**Gallus gallus CDC5L (Cell division cycle 5 like) [A0A8V0XY25]**

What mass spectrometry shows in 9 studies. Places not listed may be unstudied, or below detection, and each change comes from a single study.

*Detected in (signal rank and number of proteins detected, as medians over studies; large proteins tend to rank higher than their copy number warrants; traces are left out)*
- bursa of Fabricius (Gallus gallus with Reticuloendotheliosis virus) [#510 of 5600 (1 study)]
- midbrain [#600 of 5800 (1 study)]
- chondrogenic micromass culture [#700 of 5900 (1 study)]
- DT40 cells [#670 of 5100 (2 studies, 620 to 720)]
- brain [#1000 of 6300 (1 study)]
- embryonic fibroblasts [#1200 of 2300 (1 study)]
- liver [#2600 of 5300 (1 study)]

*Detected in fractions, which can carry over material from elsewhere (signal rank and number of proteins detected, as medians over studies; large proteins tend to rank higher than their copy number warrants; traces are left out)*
- DT40 cells, chromatin [#150 of 4200 (1 study)]

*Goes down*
- chondrogenic micromass cultures from chicken embryonic limb bud chondroprogenitor cells; day 15 vs day 1 of chondrogenic culture: 1.7× (n=3)
- chondrogenic micromass cultures from chicken embryonic limb bud chondroprogenitor cells; day 6 vs day 1 of chondrogenic culture: 1.8× (n=3)

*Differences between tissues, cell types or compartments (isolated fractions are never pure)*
- Gallus gallus embryo cells; migrasomes (collagen) vs cell body: 2.7× lower (n=3)
- Gallus gallus embryo cells; migrasomes (trypsin) vs cell body: 2.7× lower (n=2)